UBC35 Ubiquitin-conjugating enzyme E2 35 in Arabidopsis thaliana

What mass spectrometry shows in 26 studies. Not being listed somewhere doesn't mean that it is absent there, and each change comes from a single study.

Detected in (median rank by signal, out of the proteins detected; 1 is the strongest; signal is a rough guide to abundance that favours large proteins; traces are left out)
  shoot — no. 1400 of 4400 (3 studies, 1000 to 2200)
  seedling — no. 1600 of 4300 (11 studies, middle half 1200 to 2800)
  cell suspension culture — no. 1700 of 4800 (1 study)
  leaf — no. 1400 of 2500 (5 studies, 480 to 1800)
  seedling (Arabidopsis thaliana with Actinacidiphila bryophytorum) — no. 1500 of 2400 (1 study)
  seedling (Arabidopsis thaliana with Actinacidiphila cocklensis) — no. 1600 of 2400 (1 study)
  root — no. 2300 of 4700 (4 studies, 860 to 4200)
  whole plant — no. 2600 of 4800 (4 studies, 1600 to 3400)
  seed — no. 4300 of 7800 (1 study)

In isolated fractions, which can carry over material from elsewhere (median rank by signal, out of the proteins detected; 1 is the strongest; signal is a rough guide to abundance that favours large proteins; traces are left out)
  chloroplasts — no. 910 of 3700 (1 study)

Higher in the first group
  whole seedlings of Arabidopsis thaliana Col-0 grown 3 days in the dark; 24 h white light vs 0 h (etiolated): 1.6-fold (n=3)
  whole seedlings of Arabidopsis thaliana Col-0 grown 3 days in the dark; 48 h white light vs 0 h (etiolated): 2.5-fold (n=3)
  whole seedlings of Arabidopsis thaliana Col-0 grown 3 days in the dark; 72 h white light vs 0 h (etiolated): 2.5-fold (n=3)
  whole seedlings of Arabidopsis thaliana Col-0 grown 3 days in the dark; 96 h white light vs 0 h (etiolated): 2-fold (n=3)